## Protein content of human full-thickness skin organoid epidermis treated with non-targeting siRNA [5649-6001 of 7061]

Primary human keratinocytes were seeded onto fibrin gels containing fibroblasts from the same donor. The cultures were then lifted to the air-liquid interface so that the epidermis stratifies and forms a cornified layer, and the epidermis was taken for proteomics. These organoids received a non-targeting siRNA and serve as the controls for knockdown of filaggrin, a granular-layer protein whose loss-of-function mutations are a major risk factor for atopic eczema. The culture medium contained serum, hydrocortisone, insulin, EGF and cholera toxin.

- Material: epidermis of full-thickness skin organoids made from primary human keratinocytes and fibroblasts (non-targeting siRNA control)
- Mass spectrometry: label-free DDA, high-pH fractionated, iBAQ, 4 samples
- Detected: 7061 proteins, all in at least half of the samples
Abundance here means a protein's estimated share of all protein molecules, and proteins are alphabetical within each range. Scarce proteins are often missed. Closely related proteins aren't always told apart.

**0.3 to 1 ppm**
- ABCB6 – ATP-binding cassette sub-family B member 6
- ABCC10 – ATP-binding cassette sub-family C member 10
- ABLIM3 – Actin-binding LIM protein 3
- ACAD10 – Acyl-CoA dehydrogenase family member 10
- ACAD11 – Acyl-CoA dehydrogenase family member 11
- ADGRF1 – Adhesion G-protein coupled receptor F1
- ADGRF4 – Adhesion G protein-coupled receptor F4
- AFG1L – AFG1-like ATPase
- AGO3 – Protein argonaute-3
- AHDC1 – Transcription factor Gibbin
- AMOTL2 – Angiomotin-like protein 2
- ANAPC13 – Anaphase-promoting complex subunit 13
- ANAPC5 – Anaphase-promoting complex subunit 5
- ANKIB1 – Ankyrin repeat and IBR domain-containing protein 1
- ANKRD54 – Ankyrin repeat domain-containing protein 54
- ANO9 – Anoctamin-9
- AP1S2 – AP-1 complex subunit sigma-2
- APLP2 – Amyloid beta precursor like protein 2
- ARHGAP12 – Rho GTPase-activating protein 12
- ARID2 – AT-rich interactive domain-containing protein 2
- ARL6IP4 – ADP-ribosylation factor-like protein 6-interacting protein 4
- ARRB2 – Beta-arrestin-2
- ATP11C – Phospholipid-transporting ATPase IG
- ATP12A – Potassium-transporting ATPase alpha chain 2
- ATP9B – Probable phospholipid-transporting ATPase IIB
- AZI2 – 5-azacytidine-induced protein 2
- B4GALNT3 – Beta-1,4-N-acetylgalactosaminyltransferase 3
- BAG1 – BAG family molecular chaperone regulator 1
- BMP1 – Bone morphogenetic protein 1
- BTAF1 – TATA-binding protein-associated factor 172
- BTBD10 – BTB/POZ domain-containing protein 10
- BTD – Biotinidase
- BTN3A3/BTN3A2 – Butyrophilin subfamily 3 member A3
- C2CD2 – C2 domain-containing protein 2
- C2CD2L – Phospholipid transfer protein C2CD2L
- C2CD5 – C2 domain-containing protein 5
- C2orf69 – Mitochondrial protein C2orf69
- C2orf76 – UPF0538 protein C2orf76
- C3 – Complement C3
- CAMKK2 – Calcium/calmodulin-dependent protein kinase kinase 2
- CANT1 – Soluble calcium-activated nucleotidase 1
- CASP9 – Caspase-9
- CCDC28A – Coiled-coil domain-containing protein 28A
- CCDC50 – Coiled-coil domain-containing protein 50
- CCDC91 – Coiled-coil domain-containing protein 91
- CDC40 – Pre-mRNA-processing factor 17
- CDK13 – Cyclin-dependent kinase 13
- CHAMP1 – Chromosome alignment-maintaining phosphoprotein 1
- CHD1L – Chromodomain-helicase-DNA-binding protein 1-like
- CHD2 – Chromodomain-helicase-DNA-binding protein 2
- CHEK2 – Serine/threonine-protein kinase Chk2
- CIC – Protein capicua homolog
- CLEC2B – C-type lectin domain family 2 member B
- CLK3 – Dual specificity protein kinase CLK3
- CLTCL1 – Clathrin heavy chain 2
- CMSS1 – Protein CMSS1
- CMTR1 – Cap-specific mRNA (nucleoside-2'-O-)-methyltransferase 1
- CMTR2 – Cap-specific mRNA (nucleoside-2'-O-)-methyltransferase 2
- COBL – Protein cordon-bleu
- CPEB2/CPEB3 – Cytoplasmic polyadenylation element-binding protein 2
- CPNE8 – Copine-8
- CTBS – Di-N-acetylchitobiase
- CTDNEP1 – CTD nuclear envelope phosphatase 1
- CTH – Cystathionine gamma-lyase
- CTIF – CBP80/20-dependent translation initiation factor
- CUL7 – Cullin-7
- CXCL6 – C-X-C motif chemokine 6
- CXXC1 – CXXC-type zinc finger protein 1
- CYLD – Ubiquitin carboxyl-terminal hydrolase CYLD
- DCAF5 – DDB1- and CUL4-associated factor 5
- DDX28 – Probable ATP-dependent RNA helicase DDX28
- DDX31 – ATP-dependent DNA helicase DDX31
- DEF6 – Differentially expressed in FDCP 6 homolog
- DEF8 – Differentially expressed in FDCP 8 homolog
- DERPC – Decreased expression in renal and prostate cancer protein
- DHRS13 – Dehydrogenase/reductase SDR family member 13
- DHRSX – Polyprenol dehydrogenase
- DLG3 – Disks large homolog 3
- DLG5 – Disks large homolog 5
- DMAP1 – DNA methyltransferase 1-associated protein 1
- DNMBP – Dynamin-binding protein
- DTX2 – Probable E3 ubiquitin-protein ligase DTX2
- DUS1L – tRNA-dihydrouridine(16/17) synthase [NAD(P)(+)]-like
- DUS3L – tRNA-dihydrouridine(47) synthase [NAD(P)(+)]-like
- DVL2 – Segment polarity protein dishevelled homolog DVL-2
- E2F4 – Transcription factor E2F4
- EEF2K – Eukaryotic elongation factor 2 kinase
- EIF2AK4 – eIF-2-alpha kinase GCN2
- ELOVL5 – Very long chain fatty acid elongase 5
- ENTR1 – Endosome-associated-trafficking regulator 1
- ERCC5 – DNA excision repair protein ERCC-5
- ERCC6 – DNA excision repair protein ERCC-6
- EVI5 – Ecotropic viral integration site 5 protein homolog
- F13B – Coagulation factor XIII B chain
- FAM169A – Soluble lamin-associated protein of 75 kDa
- FBLN1 – Fibulin-1
- FBXL15 – F-box/LRR-repeat protein 15
- FBXO38 – F-box only protein 38
- FBXW11 – F-box/WD repeat-containing protein 11
- FBXW5 – F-box/WD repeat-containing protein 5
- FEM1B – Protein fem-1 homolog B
- FGD3 – FYVE, RhoGEF and PH domain-containing protein 3
- FGGY – FGGY carbohydrate kinase domain-containing protein
- FHIP1B – FHF complex subunit HOOK-interacting protein 1B
- FLCN – Folliculin
- FNDC3A – Fibronectin type-III domain-containing protein 3A
- FNDC3B – Fibronectin type III domain-containing protein 3B
- FPGS – Folylpolyglutamate synthase, mitochondrial
- FUOM – Fucose mutarotase
- GBP3 – Guanylate-binding protein 3
- GDPD1 – Lysophospholipase D GDPD1
- GGT3P/GGT1/GGT2P – Putative glutathione hydrolase 3 proenzyme
- GMIP – GEM-interacting protein
- GPAT4 – Glycerol-3-phosphate acyltransferase 4
- GPSM1 – G-protein-signaling modulator 1
- GPSM2 – G-protein-signaling modulator 2
- GTF2H1 – General transcription factor IIH subunit 1
- GULP1 – PTB domain-containing engulfment adapter protein 1
- HECTD4 – Probable E3 ubiquitin-protein ligase HECTD4
- HERC3 – Probable E3 ubiquitin-protein ligase HERC3
- HS2ST1 – Heparan sulfate 2-O-sulfotransferase 1
- HS3ST1 – Heparan sulfate glucosamine 3-O-sulfotransferase 1
- HSPA12A – Heat shock 70 kDa protein 12A
- HTATSF1 – 17S U2 SnRNP complex component HTATSF1
- IFI44 – Interferon-induced protein 44
- IFT22 – Intraflagellar transport protein 22 homolog
- INAVA – Innate immunity activator protein
- INO80C – INO80 complex subunit C
- INPP4A – Inositol polyphosphate-4-phosphatase type I A
- INPP5B – Type II inositol 1,4,5-trisphosphate 5-phosphatase
- KATNB1 – Katanin p80 WD40 repeat-containing subunit B1
- KDM5C/KDM5D – Lysine-specific demethylase 5C
- KIF15 – Kinesin-like protein KIF15
- KIF16B – Kinesin-like protein KIF16B
- KIF27 – Kinesin-like protein KIF27
- KLF4 – Krueppel-like factor 4
- KLHL11 – Kelch-like protein 11
- KRT79 – Keratin, type II cytoskeletal 79
- KRT82 – Keratin, type II cuticular Hb2
- L1RE1 – LINE-1 retrotransposable element ORF1 protein
- LAMC1 – Laminin subunit gamma-1
- LENG9 – Leukocyte receptor cluster member 9
- LEO1 – RNA polymerase-associated protein LEO1
- LIPG – Endothelial lipase
- LTB4R – Leukotriene B4 receptor 1
- MAEA – E3 ubiquitin-protein transferase MAEA
- MAFF – Transcription factor MafF
- MANEA – Glycoprotein endo-alpha-1,2-mannosidase
- MAPK7 – Mitogen-activated protein kinase 7
- Mapk8 – Mitogen-activated protein kinase 8
- MAPKBP1 – Mitogen-activated protein kinase-binding protein 1
- MARK4 – MAP/microtubule affinity-regulating kinase 4
- MARS2 – Methionine--tRNA ligase, mitochondrial
- MB21D2 – Nucleotidyltransferase MB21D2
- MED14 – Mediator of RNA polymerase II transcription subunit 14
- MED16 – Mediator of RNA polymerase II transcription subunit 16
- MED21 – Mediator of RNA polymerase II transcription subunit 21
- MED22 – Mediator of RNA polymerase II transcription subunit 22
- MED30 – Mediator of RNA polymerase II transcription subunit 30
- MELTF – Melanotransferrin
- METRNL – Meteorin-like protein
- MFAP2 – Microfibrillar-associated protein 2
- MFSD3 – Major facilitator superfamily domain-containing protein 3
- MIA3 – Transport and Golgi organization protein 1 homolog
- MICAL3 – [F-actin]-monooxygenase MICAL3
- MID1IP1 – Mid1-interacting protein 1
- MIDEAS – Mitotic deacetylase-associated SANT domain protein
- MIEF2 – Mitochondrial dynamics protein MID49
- MLLT1 – Protein ENL
- MMADHC – Cobalamin trafficking protein CblD
- MPHOSPH6 – M-phase phosphoprotein 6
- MPHOSPH8 – M-phase phosphoprotein 8
- MPV17L2 – Mpv17-like protein 2
- MPZL1 – Myelin protein zero-like protein 1
- MROH6 – Maestro heat-like repeat-containing protein family member 6
- MRTFA – Myocardin-related transcription factor A
- MRTFB – Myocardin-related transcription factor B
- MTFP1 – Mitochondrial fission process protein 1
- MTHFD2 – Bifunctional methylenetetrahydrofolate dehydrogenase/cyclohydrolase, mitochondrial
- MTMR10 – Myotubularin-related protein 10
- MTMR3 – Phosphatidylinositol-3,5-bisphosphate 3-phosphatase MTMR3
- MXRA7 – Matrix-remodeling-associated protein 7
- NAB1 – NGFI-A-binding protein 1
- NAB2 – NGFI-A-binding protein 2
- NANP – N-acylneuraminate-9-phosphatase
- NAT9 – Alpha/beta-tubulin-N-acetyltransferase 9
- NBN – Nibrin
- NBR1 – Next to BRCA1 gene 1 protein
- NCOA4 – Nuclear receptor coactivator 4
- NFXL1 – NF-X1-type zinc finger protein NFXL1
- NME6 – Nucleoside diphosphate kinase 6
- NMNAT3 – Nicotinamide/nicotinic acid mononucleotide adenylyltransferase 3
- NOL8 – Nucleolar protein 8
- NOTCH3 – Neurogenic locus notch homolog protein 3
- NPRL3 – GATOR1 complex protein NPRL3
- NR3C1 – Glucocorticoid receptor
- NRP1 – Neuropilin-1
- OFD1 – Centriole and centriolar satellite protein OFD1
- ORC3 – Origin recognition complex subunit 3
- ORC4 – Origin recognition complex subunit 4
- PANK3 – Pantothenate kinase 3
- PCOLCE – Procollagen C-endopeptidase enhancer 1
- PDE4DIP – Myomegalin
- PDK3 – [Pyruvate dehydrogenase (acetyl-transferring)] kinase isozyme 3, mitochondrial
- PHF2 – Lysine-specific demethylase PHF2
- PHF23 – PHD finger protein 23
- PHIP – PH-interacting protein
- PI4K2B – Phosphatidylinositol 4-kinase type 2-beta
- PIAS4 – E3 SUMO-protein ligase PIAS4
- PIGX – GPI alpha-1,4-mannosyltransferase I, stabilizing subunit
- PIM1/PIM3 – Serine/threonine-protein kinase pim-1
- PIP4K2A – Phosphatidylinositol 5-phosphate 4-kinase type-2 alpha
- PLCG2 – 1-phosphatidylinositol 4,5-bisphosphate phosphodiesterase gamma-2
- PLEKHH3 – Pleckstrin homology domain-containing family H member 3
- POLR2M – DNA-directed RNA polymerase II subunit GRINL1A
- POLR3D – DNA-directed RNA polymerase III subunit RPC4
- PPFIA3 – Liprin-alpha-3
- PRDM1 – PR domain zinc finger protein 1
- PRRC2B – Protein PRRC2B
- PTPN9 – Tyrosine-protein phosphatase non-receptor type 9
- PUSL1 – tRNA pseudouridine synthase-like 1
- QSOX2 – Sulfhydryl oxidase 2
- QTRT2 – Queuine tRNA-ribosyltransferase accessory subunit 2
- R3HDM1 – R3H domain-containing protein 1
- RAB33B – Ras-related protein Rab-33B
- RAB3IP – Rab-3A-interacting protein
- RABEP1 – Rab GTPase-binding effector protein 1
- RAD1 – Cell cycle checkpoint protein RAD1
- RAD17 – Cell cycle checkpoint protein RAD17
- RAF1 – RAF proto-oncogene serine/threonine-protein kinase
- RALGAPA1 – Ral GTPase-activating protein subunit alpha-1
- RANBP6 – Ran-binding protein 6
- RASAL2 – Ras GTPase-activating protein nGAP
- RBM15B – Putative RNA-binding protein 15B
- RBM33 – RNA-binding protein 33
- RBM4B – RNA-binding protein 4B
- RFC2 – Replication factor C subunit 2
- RING1 – E3 ubiquitin-protein ligase RING1
- RIPOR1 – Rho family-interacting cell polarization regulator 1
- RNF220 – E3 ubiquitin-protein ligase RNF220
- RNF41 – E3 ubiquitin-protein ligase NRDP1
- RNGTT – mRNA-capping enzyme
- RPS6KA5 – Ribosomal protein S6 kinase alpha-5
- RUSC1 – AP-4 complex accessory subunit RUSC1
- SAMD1 – Sterile alpha motif domain-containing protein 1
- SAMD9L – Sterile alpha motif domain-containing protein 9-like
- SAP130 – Histone deacetylase complex subunit SAP130
- SARAF – Store-operated calcium entry-associated regulatory factor
- SBF2 – Myotubularin-related protein 13
- SCNN1B – Epithelial sodium channel subunit beta
- SCYL3 – Protein-associating with the carboxyl-terminal domain of ezrin
- SERAC1 – Protein SERAC1
- SESN2 – Sestrin-2
- SETDB1 – Histone-lysine N-methyltransferase SETDB1
- SFT2D3 – Vesicle transport protein SFT2C
- SFXN5 – Sideroflexin-5
- SIAH2 – E3 ubiquitin-protein ligase SIAH2
- SIPA1L2 – Signal-induced proliferation-associated 1-like protein 2
- SLC17A5 – Sialin
- SLC25A26 – Mitochondrial S-adenosylmethionine carrier protein
- SLC25A52/SLC25A51 – Mitochondrial nicotinamide adenine dinucleotide transporter SLC25A52
- SLC30A6 – Zinc transporter 6
- SLC4A11 – Solute carrier family 4 member 11
- SLC4A2 – Anion exchange protein 2
- SLC9A9 – Sodium/hydrogen exchanger 9
- SMARCA2 – SWI/SNF-related matrix-associated actin-dependent regulator of chromatin subfamily A member 2
- SMG1 – Serine/threonine-protein kinase SMG1
- SMG7 – Nonsense-mediated mRNA decay factor SMG7
- SNUPN – Snurportin-1
- SNX11 – Sorting nexin-11
- SNX16 – Sorting nexin-16
- SNX29 – Sorting nexin-29
- SREBF2 – Sterol regulatory element-binding protein 2
- SUGP1 – SURP and G-patch domain-containing protein 1
- TACC1 – Transforming acidic coiled-coil-containing protein 1
- TAF5 – Transcription initiation factor TFIID subunit 5
- TAGLN3 – Transgelin-3
- TANC2 – Protein TANC2
- TANK – TRAF family member-associated NF-kappa-B activator
- TAPT1 – Transmembrane anterior posterior transformation protein 1 homolog
- TASOR – Protein TASOR
- TAX1BP1 – Tax1-binding protein 1
- TBC1D8 – TBC1 domain family member 8
- TCAF1 – TRPM8 channel-associated factor 1
- TCEAL4/TCEAL2 – Transcription elongation factor A protein-like 4
- TCF20 – Transcription factor 20
- TCHHL1 – Trichohyalin-like protein 1
- TDG – G/T mismatch-specific thymine DNA glycosylase
- TDP1 – Tyrosyl-DNA phosphodiesterase 1
- TDRD7 – Tudor domain-containing protein 7
- TEAD3 – Transcriptional enhancer factor TEF-5
- TEC – Tyrosine-protein kinase Tec
- TEP1 – Telomerase protein component 1
- TGM2 – Protein-glutamine gamma-glutamyltransferase 2
- TGS1 – Trimethylguanosine synthase
- TICAM1 – TIR domain-containing adapter molecule 1
- TLR2 – Toll-like receptor 2
- TMCC1 – Transmembrane and coiled-coil domains protein 1
- TMEM102 – Transmembrane protein 102
- TMEM192 – Transmembrane protein 192
- TMEM219 – Insulin-like growth factor-binding protein 3 receptor
- TNFSF10 – Tumor necrosis factor ligand superfamily member 10
- TNK2 – Activated CDC42 kinase 1
- TNRC6B – Trinucleotide repeat-containing gene 6B protein
- TPST2 – Protein-tyrosine sulfotransferase 2
- TRAPPC14 – Trafficking protein particle complex subunit 14
- TRIO – Triple functional domain protein
- TRIQK – Triple QxxK/R motif-containing protein
- TSC22D3 – TSC22 domain family protein 3
- TTC19 – Tetratricopeptide repeat protein 19, mitochondrial
- TTI1 – TELO2-interacting protein 1 homolog
- TUBGCP4 – Gamma-tubulin complex component 4
- TUSC3 – Dolichyl-diphosphooligosaccharide--protein glycosyltransferase subunit TUSC3
- TXLNG – Gamma-taxilin
- UAP1L1 – UDP-N-acetylhexosamine pyrophosphorylase-like protein 1
- UBE3B – Ubiquitin-protein ligase E3B
- UBR3 – E3 ubiquitin-protein ligase UBR3
- UNC119 – Protein unc-119 homolog A
- UNC5B – Netrin receptor UNC5B
- UNG – Uracil-DNA glycosylase
- URB1 – Nucleolar pre-ribosomal-associated protein 1
- USP43 – Ubiquitin carboxyl-terminal hydrolase 43
- UTP3 – Something about silencing protein 10
- UVRAG – UV radiation resistance-associated gene protein
- VAV3 – Guanine nucleotide exchange factor VAV3
- WDFY2 – WD repeat and FYVE domain-containing protein 2
- WDFY3 – WD repeat and FYVE domain-containing protein 3
- WDR20 – WD repeat-containing protein 20
- WDR24 – GATOR2 complex protein WDR24
- WDR53 – WD repeat-containing protein 53
- WDTC1 – WD and tetratricopeptide repeats protein 1
- WHR1 – Winged helix repair factor 1
- WNT5A – Protein Wnt-5a
- WTAP – Pre-mRNA-splicing regulator WTAP
- XYLB – Xylulose kinase
- YTHDC1 – YTH domain-containing protein 1
- ZC3H13 – Zinc finger CCCH domain-containing protein 13
- ZC3H18 – Zinc finger CCCH domain-containing protein 18
- ZC3H7B – Zinc finger CCCH domain-containing protein 7B
- ZDHHC21 – Palmitoyltransferase ZDHHC21
- ZFYVE26 – Zinc finger FYVE domain-containing protein 26
- ZMIZ1 – Zinc finger MIZ domain-containing protein 1
- ZNF22 – Zinc finger protein 22
- ZNF24 – Zinc finger protein 24
- ZNF800 – Zinc finger protein 800
- ZYG11B – Protein zyg-11 homolog B

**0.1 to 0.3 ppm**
- CTU1 – Cytoplasmic tRNA 2-thiolation protein 1
- GCC2 – GRIP and coiled-coil domain-containing protein 2
- IGLL5/IGLC1/IGLC6 – Immunoglobulin lambda-1 light chain
- MED8 – Mediator of RNA polymerase II transcription subunit 8
- RFC5 – Replication factor C subunit 5
- VEZT – Vezatin
- WBP4 – WW domain-binding protein 4